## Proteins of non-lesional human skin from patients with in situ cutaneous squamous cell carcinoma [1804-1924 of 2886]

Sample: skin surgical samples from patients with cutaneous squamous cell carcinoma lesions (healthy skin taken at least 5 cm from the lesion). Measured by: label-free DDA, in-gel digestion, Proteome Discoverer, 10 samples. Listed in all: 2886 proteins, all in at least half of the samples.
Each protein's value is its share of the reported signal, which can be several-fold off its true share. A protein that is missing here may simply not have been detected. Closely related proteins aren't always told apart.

| Gene | Accession | Protein name | Abundance (ppm) | Seen in |
| --- | --- | --- | --- | --- |
| MARK2 | A0A7I2V3R3 | Serine/threonine-protein kinase MARK2 | 14 | 10/10 |
| TXNDC12 | O95881 | Thioredoxin domain-containing protein 12 | 14 | 10/10 |
| NOMO2 | Q5JPE7 | BOS complex subunit NOMO2 | 14 | 10/10 |
| CIRBP | Q14011 | Cold-inducible RNA-binding protein | 14 | 10/10 |
| GCLC | P48506 | Glutamate--cysteine ligase catalytic subunit | 14 | 10/10 |
| NDUFS4 | O43181 | NADH dehydrogenase [ubiquinone] iron-sulfur protein 4, mitochondrial | 14 | 10/10 |
| TMX3 | Q96JJ7 | Protein disulfide-isomerase TMX3 | 14 | 10/10 |
| HNRNPH2 | P55795 | Heterogeneous nuclear ribonucleoprotein H2 | 14 | 10/10 |
| UFC1 | Q9Y3C8 | Ubiquitin-fold modifier-conjugating enzyme 1 | 14 | 10/10 |
| HSD11B1 | A0A0A0MQV1 | Corticosteroid 11-beta-dehydrogenase isozyme 1 | 14 | 10/10 |
| LSM2 | Q9Y333 | U6 snRNA-associated Sm-like protein LSm2 | 14 | 10/10 |
| PFAS | O15067 | Phosphoribosylformylglycinamidine synthase | 14 | 10/10 |
| RANBP2 | P49792 | E3 SUMO-protein ligase RanBP2 | 14 | 10/10 |
| YES1 | J3QRU1 | Tyrosine-protein kinase | 14 | 10/10 |
| LRRFIP1 | Q32MZ4 | Leucine-rich repeat flightless-interacting protein 1 | 14 | 10/10 |
| ERGIC1 | Q969X5 | Endoplasmic reticulum-Golgi intermediate compartment protein 1 | 14 | 10/10 |
| NEGR1 | Q7Z3B1 | Neuronal growth regulator 1 | 14 | 10/10 |
| LYPD3 | O95274 | Ly6/PLAUR domain-containing protein 3 | 14 | 10/10 |
| HSPH1 | Q92598 | Heat shock protein 105 kDa | 14 | 10/10 |
| RPS4Y1 | P22090 | Small ribosomal subunit protein eS4, Y isoform 1 | 14 | 10/10 |
| LPA | P08519 | Apolipoprotein(a) | 14 | 9/10 |
| AGPAT1 | Q99943 | 1-acyl-sn-glycerol-3-phosphate acyltransferase alpha | 14 | 10/10 |
| PLBD1 | Q6P4A8 | Phospholipase B-like 1 | 14 | 10/10 |
| ESRP1 | Q6NXG1 | Epithelial splicing regulatory protein 1 | 14 | 10/10 |
| LIPE | Q05469 | Hormone-sensitive lipase | 14 | 10/10 |
| THOP1 | P52888 | Thimet oligopeptidase | 14 | 10/10 |
| PAPSS1 | O43252 | Bifunctional 3'-phosphoadenosine 5'-phosphosulfate synthase 1 | 14 | 10/10 |
| NDUFB10 | O96000 | NADH dehydrogenase [ubiquinone] 1 beta subcomplex subunit 10 | 14 | 10/10 |
| SRPRA | P08240 | Signal recognition particle receptor subunit alpha | 14 | 10/10 |
| PSIP1 | O75475 | PC4 and SFRS1-interacting protein | 14 | 10/10 |
| KPRP | Q5T749 | Keratinocyte proline-rich protein | 14 | 10/10 |
| KRT23 | Q9C075 | Keratin, type I cytoskeletal 23 | 14 | 10/10 |
| OSTC | Q9NRP0 | Oligosaccharyltransferase complex subunit OSTC | 14 | 10/10 |
| ILVBL | A1L0T0 | 2-hydroxyacyl-CoA lyase 2 | 14 | 10/10 |
| PTER | Q96BW5 | N-acetyltaurine hydrolase | 14 | 10/10 |
| NCBP1 | Q09161 | Nuclear cap-binding protein subunit 1 | 14 | 10/10 |
| SCPEP1 | Q9HB40 | Retinoid-inducible serine carboxypeptidase | 14 | 9/10 |
| ARFGEF1 | Q9Y6D6 | Brefeldin A-inhibited guanine nucleotide-exchange protein 1 | 13 | 10/10 |
| SAMM50 | Q9Y512 | Sorting and assembly machinery component 50 homolog | 13 | 10/10 |
| PLAA | Q9Y263 | Phospholipase A-2-activating protein | 13 | 9/10 |
| ITGAM | P11215 | Integrin alpha-M | 13 | 10/10 |
| SMARCC2 | Q8TAQ2 | SWI/SNF complex subunit SMARCC2 | 13 | 10/10 |
| PITPNB | P48739 | Phosphatidylinositol transfer protein beta isoform | 13 | 10/10 |
| HRNR | Q86YZ3 | Hornerin | 13 | 10/10 |
| XRN2 | Q9H0D6 | 5'-3' exoribonuclease 2 | 13 | 10/10 |
| SRP9 | P49458 | Signal recognition particle 9 kDa protein | 13 | 10/10 |
| SNX9 | A0A7P0T8D4 | Sorting nexin-9 | 13 | 10/10 |
| FXR1 | B4DXZ6 | Fragile X mental retardation syndrome-related protein 1 | 13 | 10/10 |
| OSBP | P22059 | Oxysterol-binding protein 1 | 13 | 10/10 |
| ICAM1 | P05362 | Intercellular adhesion molecule 1 | 13 | 10/10 |
| DGAT2L6 | Q6ZPD8 | Diacylglycerol O-acyltransferase 2-like protein 6 | 13 | 10/10 |
| LCN1 | P31025 | Lipocalin-1 | 13 | 10/10 |
| PRPF6 | O94906 | Pre-mRNA-processing factor 6 | 13 | 10/10 |
| STX7 | O15400 | Syntaxin-7 | 13 | 9/10 |
| ISLR | H0YN67 | Immunoglobulin superfamily-containing leucine-rich repeat protein | 13 | 10/10 |
| KRT27 | Q7Z3Y8 | Keratin, type I cytoskeletal 27 | 13 | 10/10 |
| ABI1 | Q8IZP0 | Abl interactor 1 | 13 | 10/10 |
| ITPR3 | Q14573 | Inositol 1,4,5-trisphosphate-gated calcium channel ITPR3 | 13 | 10/10 |
| RBM8A | Q9Y5S9 | RNA-binding protein 8A | 13 | 10/10 |
| PGM3 | A0A494C0G1 | Phosphoacetylglucosamine mutase | 13 | 10/10 |
| UBLCP1 | Q8WVY7 | Ubiquitin-like domain-containing CTD phosphatase 1 | 13 | 10/10 |
| CYP27A1 | Q02318 | Sterol 26-hydroxylase, mitochondrial | 13 | 10/10 |
| LMCD1 | C9IYS1 | LIM and cysteine-rich domains protein 1 | 13 | 10/10 |
| DKC1 | O60832 | H/ACA ribonucleoprotein complex subunit DKC1 | 13 | 10/10 |
| SARNP | F8VZQ9 | SAP domain-containing ribonucleoprotein | 13 | 10/10 |
| PECAM1 | P16284 | Platelet endothelial cell adhesion molecule | 13 | 10/10 |
| CHD4 | A0A2U3TZM0 | DNA helicase | 13 | 10/10 |
| STMN1 | P16949 | Stathmin | 13 | 10/10 |
| ASAP2 | O43150 | Arf-GAP with SH3 domain, ANK repeat and PH domain-containing protein 2 | 13 | 10/10 |
| PPP2R5E | Q16537 | Serine/threonine-protein phosphatase 2A 56 kDa regulatory subunit epsilon isoform | 13 | 10/10 |
| G3BP1 | Q13283 | Ras GTPase-activating protein-binding protein 1 | 13 | 10/10 |
| STX12 | Q86Y82 | Syntaxin-12 | 13 | 10/10 |
| SYNE3 | Q6ZMZ3 | Nesprin-3 | 13 | 10/10 |
| CTSS | A0A7P0T8U1 | Cathepsin S | 13 | 10/10 |
| NEK9 | A0A7I2V5R1 | Serine/threonine-protein kinase Nek9 | 13 | 10/10 |
| PPP3R1 | F6U1T9 | Calcineurin subunit B type 1 | 13 | 10/10 |
| TGOLN2 | O43493 | Trans-Golgi network integral membrane protein 2 | 13 | 10/10 |
| PTK7 | Q13308 | Inactive tyrosine-protein kinase 7 | 13 | 10/10 |
| DDI2 | Q5TDH0 | Protein DDI1 homolog 2 | 13 | 10/10 |
| UBE2M | P61081 | NEDD8-conjugating enzyme Ubc12 | 13 | 10/10 |
| PPT1 | A0A286YFF7 | Palmitoyl-protein hydrolase 1 | 13 | 10/10 |
| EPS15L1 | M0R165 | Epidermal growth factor receptor substrate 15-like 1 | 13 | 10/10 |
| IDH3G | P51553 | Isocitrate dehydrogenase [NAD] subunit gamma, mitochondrial | 13 | 10/10 |
| SH3GL1 | Q99961 | Endophilin-A2 | 13 | 10/10 |
| TRA2B | P62995 | Transformer-2 protein homolog beta | 13 | 10/10 |
| FUNDC2 | Q9BWH2 | FUN14 domain-containing protein 2 | 13 | 10/10 |
| CASK | O14936 | Peripheral plasma membrane protein CASK | 13 | 10/10 |
| FEN1 | P39748 | Flap endonuclease 1 | 12 | 10/10 |
| GYS1 | P13807 | Glycogen [starch] synthase, muscle | 12 | 10/10 |
| MCM3 | P25205 | DNA replication licensing factor MCM3 | 12 | 10/10 |
| AIP | O00170 | AH receptor-interacting protein | 12 | 10/10 |
| OSTF1 | Q92882 | Osteoclast-stimulating factor 1 | 12 | 10/10 |
| ABCA8 | O94911 | ABC-type organic anion transporter ABCA8 | 12 | 10/10 |
| GLB1 | P16278 | Beta-galactosidase | 12 | 10/10 |
| KYAT3 | Q6YP21 | Kynurenine--oxoglutarate transaminase 3 | 12 | 10/10 |
| EIF2A | Q9BY44 | Eukaryotic translation initiation factor 2A | 12 | 10/10 |
| ERAP2 | Q6P179 | Endoplasmic reticulum aminopeptidase 2 | 12 | 10/10 |
| HLA-B | P01889 | HLA class I histocompatibility antigen, B alpha chain | 12 | 7/10 |
| APOO | Q9BUR5 | MICOS complex subunit MIC26 | 12 | 10/10 |
| TRAM1 | Q15629 | Translocating chain-associated membrane protein 1 | 12 | 10/10 |
| CRIP2 | P52943 | Cysteine-rich protein 2 | 12 | 8/10 |
| SNX12 | A0A087X0R6 | Sorting nexin-12 | 12 | 10/10 |
| HSPB6 | A0A1X7SC65 | Heat shock protein beta-6 | 12 | 10/10 |
| SUMF2 | Q8NBJ7 | Inactive C-alpha-formylglycine-generating enzyme 2 | 12 | 10/10 |
| VTA1 | A0A087WY55 | Chromosome 6 open reading frame 55, isoform CRA_b | 12 | 10/10 |
| S100A14 | Q9HCY8 | Protein S100-A14 | 12 | 10/10 |
| POF1B | Q8WVV4 | Protein POF1B | 12 | 10/10 |
| ANKRD22 | Q5VYY1 | Ankyrin repeat domain-containing protein 22 | 12 | 10/10 |
| MSH3 | A0A590UJW0 | DNA mismatch repair protein Msh3 | 12 | 10/10 |
| DPM1 | H0Y368 | Dolichol-phosphate mannosyltransferase subunit 1 | 12 | 10/10 |
| ATAD3A | Q9NVI7 | ATPase family AAA domain-containing protein 3A | 12 | 10/10 |
| CD2AP | Q9Y5K6 | CD2-associated protein | 12 | 10/10 |
| FBN1 | P35555 | Fibrillin-1 | 12 | 10/10 |
| FAHD2A | Q96GK7 | Oxaloacetate tautomerase FAHD2A, mitochondrial | 12 | 10/10 |
| COPS2 | P61201 | COP9 signalosome complex subunit 2 | 12 | 10/10 |
| RPLP2 | P05387 | Large ribosomal subunit protein P2 | 12 | 10/10 |
| ACOX3 | O15254 | Peroxisomal acyl-coenzyme A oxidase 3 | 12 | 10/10 |
| F5H5P2 | F5H5P2 | 2-oxoisovalerate dehydrogenase subunit alpha | 12 | 10/10 |
| TOP1 | P11387 | DNA topoisomerase 1 | 12 | 10/10 |
| EXOC8 | Q8IYI6 | Exocyst complex component 8 | 12 | 9/10 |
| RPL9 | P32969 | Large ribosomal subunit protein uL6 | 12 | 10/10 |